**Rattus norvegicus Nudcd2 NudC domain-containing protein 2**

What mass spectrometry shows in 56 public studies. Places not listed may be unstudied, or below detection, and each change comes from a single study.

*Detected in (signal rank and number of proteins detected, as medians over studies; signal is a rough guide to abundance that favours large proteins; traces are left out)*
  blood; no. 470 of 1400 (1 study)
  C6 cells; no. 550 of 1300 (1 study)
  PC12 cells; no. 970 of 3600 (3 studies, 870 to 1600)
  spermatids; no. 1300 of 4200 (1 study)
  bone marrow mesenchymal stromal cells; no. 1700 of 7300 (1 study)
  cerebellum molecular layer; no. 1500 of 5100 (1 study)
  liver; no. 1300 of 3700 (7 studies, 750 to 2400)
  cerebral cortex; no. 1400 of 3900 (1 study)
  spleen; no. 1100 of 2600 (1 study)
  INS-1 cells; no. 1600 of 5000 (1 study)
  testis; no. 1200 of 2900 (3 studies, 990 to 1300)
  trigeminal ganglion; no. 1600 of 4800 (1 study)
  INS-1E cells; no. 1900 of 6300 (2 studies, 1400 to 2300)
  primitive heart tube; no. 2000 of 7100 (1 study)
  thymus; no. 1500 of 3800 (1 study)
  spermatocytes; no. 1700 of 4300 (1 study)
  cerebellar white matter; no. 2000 of 4900 (1 study)
  Sertoli cells; no. 1900 of 4400 (1 study)
  lung; no. 2100 of 5100 (3 studies, 1300 to 6200)
  submandibular gland; no. 2000 of 4700 (1 study)
  heart primordium; no. 2500 of 7200 (1 study)
  kidney; no. 2400 of 6200 (4 studies, 1500 to 3300)
  heart; no. 2000 of 4400 (5 studies, 830 to 2400)
  skeletal muscle; no. 1800 of 3400 (1 study)
  hippocampus; no. 2200 of 4600 (6 studies, 1800 to 4000)
  spinal cord; no. 2400 of 5500 (4 studies, 1900 to 4400)
  cardiomyocytes; no. 2100 of 4000 (3 studies, 1100 to 2400)
  cardiac fibroblasts; no. 1800 of 2800 (1 study)
  medial prefrontal cortex; no. 2300 of 4500 (1 study)
  kidney tubules; no. 2700 of 5900 (1 study)
  RCS cells; no. 2000 of 3400 (1 study)
  glomerulus; no. 2800 of 6200 (1 study)
  INS-1 832/13 cells; no. 2100 of 3200 (1 study)
  heart left ventricle; no. 2100 of 3400 (1 study)
  NR8383 cells; no. 2900 of 6000 (1 study)
  lateral septum; no. 2300 of 3800 (1 study)
  brain; no. 2200 of 3500 (3 studies, 1700 to 2800)
  right ventricle; no. 2800 of 5300 (1 study)
  right atrium; no. 2900 of 5700 (1 study)
  left ventricle; no. 2900 of 5400 (1 study)
  astrocytes; no. 2400 of 3700 (1 study)
  left atrium; no. 3000 of 5600 (1 study)
  nucleus accumbens; no. 3100 of 5900 (2 studies, 2400 to 3900)
  cortical neurons; no. 3000 of 4700 (1 study)
  neurointermediate lobe of pituitary; no. 3900 of 7400 (2 studies, 2700 to 5000)

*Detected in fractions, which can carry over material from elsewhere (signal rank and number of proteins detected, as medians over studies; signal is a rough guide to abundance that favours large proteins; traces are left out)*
  INS-1E cells, cytoplasm; no. 920 of 6800 (1 study)

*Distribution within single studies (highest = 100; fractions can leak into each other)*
  testis 100, skeletal muscle 51, kidney 50, lung 47
  fractions of INS-1E cells: cytoplasm 100, whole 24, nucleus 3, membranes 1

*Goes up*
  3 days of differentiation vs undifferentiated myoblasts — membrane-enriched fraction of rat L6 myoblast cell line differentiated into myotubes — 1.4-fold (n=3)
  7-day myotubes vs undifferentiated myoblasts — membrane-enriched fraction of rat L6 myoblast cell line differentiated into myotubes — 1.5-fold (n=3)

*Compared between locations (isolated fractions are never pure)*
  cytoplasm vs total lysate — Rattus norvegicus INS-1E cells — 3.1-fold higher (n=3)
  membrane fraction vs total lysate — Rattus norvegicus INS-1E cells — 31-fold lower (n=3)
  nucleus vs total lysate — Rattus norvegicus INS-1E cells — 7.9-fold lower (n=3)
  testis vs liver, both fresh frozen — Rattus norvegicus — 2.7-fold higher (n=4)
  testis vs kidney — Rattus norvegicus — 2-fold higher (n=4)